Bos taurus IARS protein (IARS)

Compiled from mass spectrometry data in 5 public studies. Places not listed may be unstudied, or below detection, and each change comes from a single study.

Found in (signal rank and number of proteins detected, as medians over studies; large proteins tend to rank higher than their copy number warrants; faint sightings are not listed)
* MDBK cells: no. 240 of 3100 (1 study)
* MDBK cells (Bos taurus with Caprine alphaherpesvirus 1): no. 250 of 3100 (1 study)
* anterior pituitary: no. 560 of 3800 (1 study)
* oocytes: no. 360 of 840 (1 study)
* testis: no. 1800 of 4400 (1 study)
* cumulus cells: no. 1400 of 2100 (1 study)